# Colon metabolites of Acod1-deficient versus wild-type mice infected with Citrobacter rodentium

Wild-type and Acod1-deficient C57BL/6 mice were both infected orally with Citrobacter rodentium, and their colons were sampled 14 days later. Acod1 makes itaconate, which limits inflammatory responses. Without Acod1, infected mice lose weight and show more colonic injury.

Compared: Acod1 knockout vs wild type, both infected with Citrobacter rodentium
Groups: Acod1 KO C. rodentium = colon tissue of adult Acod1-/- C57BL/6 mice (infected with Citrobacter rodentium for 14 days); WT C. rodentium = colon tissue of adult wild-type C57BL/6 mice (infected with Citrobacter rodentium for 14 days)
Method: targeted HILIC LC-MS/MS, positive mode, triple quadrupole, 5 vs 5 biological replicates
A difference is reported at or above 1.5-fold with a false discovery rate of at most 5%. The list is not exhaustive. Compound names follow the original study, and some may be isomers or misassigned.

Of 38 compounds tested, 3 were higher and 4 lower in “Acod1 KO C. rodentium” than in “WT C. rodentium”.

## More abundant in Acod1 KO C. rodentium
Kynurenine	2.3×, 5/5 agree, q=0.01
Cytosine	1.7×, 4/4 agree, q=0.03
Cytidine	1.6×, 5/5 agree, q=0.01

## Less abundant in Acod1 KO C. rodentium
Inosine	4.2×, 5/5 agree, q=0.01
GABA	2×, 5/5 agree, q=0.01
Hypoxanthine	1.8×, 5/5 agree, q=0.01

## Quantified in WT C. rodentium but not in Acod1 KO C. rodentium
Histamine	4/5 replicates

Kynurenine, a main product of inflammation-induced tryptophan breakdown, is higher in Acod1-deficient colon, while inosine and hypoxanthine are lower. Because the knockout colons are more inflamed, some of these differences may reflect disease severity and immune cell infiltration rather than a direct effect of losing itaconate.